**Hnmt – Histamine N-methyltransferase, Mus musculus [Q91VF2]**

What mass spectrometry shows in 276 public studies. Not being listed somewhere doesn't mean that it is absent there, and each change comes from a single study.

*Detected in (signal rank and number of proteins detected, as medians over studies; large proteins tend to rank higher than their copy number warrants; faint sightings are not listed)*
- astrocytes; rank 1100 of 6200 (1 study)
- midbrain; rank 1100 of 5100 (1 study)
- thoracic aorta; rank 1400 of 7900 (1 study)
- pancreas; rank 1400 of 7400 (2 studies, 1200 to 1600)
- microglia; rank 1400 of 6100 (8 studies, middle half 1300 to 1500)
- gonadal adipose tissue; rank 1500 of 6400 (1 study)
- thalamus; rank 1800 of 8800 (1 study)
- subcutaneous white adipose tissue; rank 1600 of 6100 (3 studies, 1500 to 1700)
- liver; rank 1500 of 5100 (72 studies, middle half 1200 to 1800)
- epididymal white adipose tissue; rank 1400 of 4800 (5 studies, 1300 to 2700)
- ventral tegmental area; rank 1200 of 3200 (1 study)
- cerebellum; rank 1800 of 6900 (3 studies, 1400 to 2700)
- visceral adipose tissue; rank 1700 of 6300 (2 studies)
- subcutaneous adipose tissue; rank 1700 of 6200 (2 studies, 1500 to 1900)
- type II pneumocytes; rank 880 of 1600 (1 study)
- dentate gyrus; rank 1400 of 3800 (2 studies)
- forebrain; rank 2100 of 7600 (1 study)
- alveolar type 2 cells; rank 1500 of 3700 (1 study)
- peritoneal macrophages; rank 2000 of 6800 (1 study)
- cortex; rank 1600 of 4200 (3 studies, 1100 to 2600)
- nucleus accumbens; rank 1800 of 5400 (1 study)
- cerebrospinal fluid; rank 1200 of 2200 (3 studies, 900 to 1400)
- primary hepatocytes; rank 1800 of 4900 (2 studies, 1700 to 2000)
- submandibular gland; rank 1700 of 3900 (1 study)
- adipose tissue; rank 2200 of 6500 (1 study)
- brain; rank 2100 of 5900 (31 studies, middle half 1600 to 2600)
- brown adipose tissue; rank 1900 of 4700 (7 studies, 1000 to 2700)
- kidney; rank 2100 of 5800 (14 studies, middle half 1800 to 2700)
- heart left ventricle; rank 2000 of 5000 (3 studies, 1900 to 2700)
- right atrium; rank 2100 of 5500 (2 studies, 2000 to 2200)
- peripheral nerve; rank 1600 of 2900 (1 study)
- prefrontal cortex; rank 2200 of 5600 (4 studies, 1700 to 3200)
- hypothalamus; rank 2300 of 6300 (5 studies, 970 to 3900)
- blood myeloid cells; rank 2300 of 6000 (1 study)
- left ventricle; rank 2100 of 4900 (4 studies, 1600 to 2200)
- heart; rank 2100 of 4700 (13 studies, middle half 1700 to 2600)
- hepatocytes; rank 2300 of 5800 (4 studies, 1900 to 3600)
- striatum; rank 2300 of 5700 (7 studies, 1000 to 2900)
- hippocampus; rank 2200 of 4800 (29 studies, middle half 1700 to 2700)
- colon; rank 2900 of 8800 (3 studies, 2000 to 4100)
- cultured microglia; rank 2600 of 7000 (1 study)
- skeletal muscle; rank 2000 of 4200 (2 studies, 1800 to 2200)
- right ventricle; rank 2200 of 4900 (3 studies, 1700 to 2200)
- sciatic nerve; rank 2600 of 6700 (4 studies, 2200 to 2900)
- cerebral cortex; rank 2500 of 6300 (11 studies, middle half 2100 to 3100)
- left atrium; rank 2300 of 5300 (2 studies, 2100 to 2400)
- synovial fluid cells; rank 1800 of 3100 (1 study)
- bone marrow neutrophils; rank 2000 of 3800 (2 studies, 1400 to 2600)
- kidney glomerulus; rank 3000 of 8800 (1 study)
- forearm bone; rank 2600 of 6400 (1 study)
- bone marrow-derived macrophages; rank 2600 of 6200 (7 studies, 2200 to 3400)
- lung neutrophils; rank 2100 of 4000 (2 studies, 2000 to 2200)
- femur; rank 2700 of 6200 (1 study)
- lung; rank 2700 of 6300 (14 studies, middle half 2500 to 3000)
- pelvis; rank 2700 of 6100 (1 study)
- bone marrow; rank 3100 of 7600 (2 studies, 2600 to 3500)
- glomeruli; rank 3500 of 9700 (1 study)
- frontal cortex; rank 2700 of 5400 (2 studies, 2300 to 3100)
- cortical neurons; rank 3400 of 8600 (1 study)
- pancreatic islets; rank 2900 of 5900 (1 study)
- gonadal white adipocytes; rank 3300 of 7600 (1 study)
- neural retina; rank 2800 of 5300 (1 study)
- aorta; rank 2600 of 4600 (2 studies, 2100 to 3100)
- jejunum; rank 3300 of 7600 (2 studies, 2400 to 4200)
- primary neurons; rank 3600 of 9200 (1 study)
- olfactory bulb; rank 2300 of 3600 (3 studies, 1800 to 3700)
- kidney tubules; rank 3000 of 6100 (2 studies, 2300 to 3700)
- corpus callosum; rank 2800 of 5100 (2 studies, 2300 to 3300)
- muscle; rank 2300 of 3500 (2 studies, 2200 to 2400)
- cultured hippocampal neurons; rank 2600 of 4400 (1 study)
- hippocampal CA pyramidal cell layer; rank 2500 of 3800 (1 study)
- glomerulus; rank 3300 of 6300 (3 studies, 1700 to 5600)
- sublingual gland; rank 2600 of 3900 (1 study)
- preosteoclasts; rank 3300 of 5600 (1 study)
- Hoxb8-derived macrophages; rank 2900 of 4300 (1 study)
- calvaria; rank 3000 of 4600 (1 study)
- cortical astrocytes; rank 3600 of 6500 (1 study)
- retina; rank 3600 of 6700 (4 studies, 2800 to 4900)
- dorsal root ganglion; rank 4300 of 8800 (2 studies, 4100 to 4400)
- spleen; rank 4200 of 8200 (4 studies, 3900 to 4500)
- stomach; rank 4200 of 8000 (2 studies, 3100 to 5300)
- ovary; rank 3900 of 6900 (2 studies, 2800 to 5000)
- small intestine; rank 4100 of 6900 (1 study)
- brain endothelial cells; rank 3800 of 5500 (1 study)
- paw skin; rank 4400 of 6900 (2 studies)
- intestine; rank 4900 of 8000 (1 study)
- mammary xenograft tumor (Homo sapiens with Mus musculus); rank 5300 of 8300 (1 study)
- spinal cord macrophages; rank 5600 of 8400 (1 study)

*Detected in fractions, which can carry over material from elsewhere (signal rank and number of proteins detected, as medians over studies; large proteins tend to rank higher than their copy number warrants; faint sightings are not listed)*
- liver, post-nuclear supernatant; rank 840 of 3800 (1 study)
- bone marrow neutrophils, neutrophil extracellular traps; rank 1100 of 4600 (1 study)
- hippocampus, cytosol; rank 1500 of 7800 (1 study)
- cerebral cortex, cytosol; rank 1700 of 8200 (1 study)
- liver, cytoplasm; rank 1700 of 6600 (1 study)
- heart left ventricle, soluble fraction; rank 1600 of 5500 (1 study)
- striatum, synaptosomes; rank 2200 of 7800 (1 study)

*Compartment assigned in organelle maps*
- cytoplasm; liver

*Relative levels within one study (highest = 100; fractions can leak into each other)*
- liver 100, brain 55, kidney 47
- microglia 100, cultured microglia 30
- cerebral cortex 100, hippocampus 90, cerebellum 50
- liver 100, brain 52, kidney 46
- gonadal adipose tissue 100, subcutaneous white adipose tissue 89, liver 72, brain 51, down to stomach 24
- dorsal spinal cord 100, sciatic nerve 49, dorsal root ganglion 30, paw skin 25

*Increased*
- 4 weeks vs 1 week of age, in brain of C57BL/6J mice: 1.9-fold (n=9)
- high-fat diet-induced obesity vs chow-fed control, in inguinal white adipose tissue of adult male C57BL/6J mice: 1.6-fold (n=5)
- 4 weeks vs 1 week of age, in kidney of C57BL/6J mice: 4.4-fold (n=10)
- NPLC0393 vs no NPLC0393, both with CCl4, in liver of male C57BL/6 mice: 1.6-fold (n=3)
- 4 weeks vs 1 week of age, in liver of C57BL/6J mice: quantified only in 4 weeks (n=10)
- high-fat diet vs regular chow diet, 3 months, in liver of Ldlr-deficient mice: 1.9-fold (n=6)
- high-fat diet vs regular chow diet, 6 months, in liver of Ldlr-deficient mice: 2.2-fold (n=6)
- old (19-21 months) vs young adult (3-4 months), in liver of mice: 1.5-fold (n=5)
- hepatocyte Atg7 knockout with p62 S351A vs control, in cytoplasmic fraction of livers from 3-month-old C57BL/6 mice: 1.7-fold
- 24 h 2D culture of primary hepatocytes vs whole liver, in primary hepatocytes isolated from liver of adult male C57BL/6NTac mice and 2D-cultured vs liver of adult male C57BL/6NTac mice: 3.2-fold (n=8)
- 14-week-old vs 4-week-old females, in sciatic nerve of C57BL/6J mice: 1.5-fold (n=3)

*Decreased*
- germline Ucp1 knockout vs wild type, in brown adipose tissue of adult mice: 1.4-fold (n=8)
- heterozygous Chchd10 mutant knock-in vs wild type, in heart tissue of mice: 1.6-fold (n=4)
- cardiac-specific Cox10 knockout vs wild type, in heart of young mice: 2.4-fold (n=5)
- wild-type Citrobacter rodentium infection vs uninfected, in intestinal epithelial cells isolated from the colon of mice: 2.9-fold (n=2)
- CDAHFD vs regular chow, in liver of mice: 1.7-fold (n=6)
- liver-specific Lonp1 knockout vs wild type, in liver of mice: 4-fold (n=3)
- long-acting glucagon analogue vs vehicle, chow diet, in liver of mice: 1.9-fold (n=4)
- Pkp2 conditional knockout vs control, in right ventricle of mice: 1.6-fold (n=5)
- high-fat diet, L-NAME and chronic hypoxia vs standard chow diet, in right ventricle of adult mice: 1.6-fold (n=4)
- chronic hypoxia added to high-fat diet and L-NAME vs high-fat diet and L-NAME alone, in right ventricle of adult mice: 1.9-fold (n=5)
- glutamatergic neuron-specific Fbxo7 knockout vs wild type, in synaptic membrane fraction from striatum of mice: 2.4-fold (n=3)

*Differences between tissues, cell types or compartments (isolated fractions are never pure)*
- isolated brain endothelial cells vs full brain tissue, in Mus musculus: 1.8-fold lower (n=4)
- dorsal spinal cord vs dorsal root ganglia, in Mus musculus: 3.2-fold higher (n=6)
- kidney vs liver, ZT4, in Mus musculus nuclear extract: 1.9-fold higher (n=3)
- kidney vs liver, ZT7, in Mus musculus nuclear extract: 2.1-fold higher (n=3)
- liver vs brain, in Mus musculus: 1.8-fold higher (n=2)
- liver vs brain, in Mus musculus: 1.9-fold higher (n=2)
- lung vs liver, ZT7, in Mus musculus nuclear extract: 2.9-fold higher (n=3)
- lung vs liver, ZT10, in Mus musculus nuclear extract: 1.8-fold lower (n=3)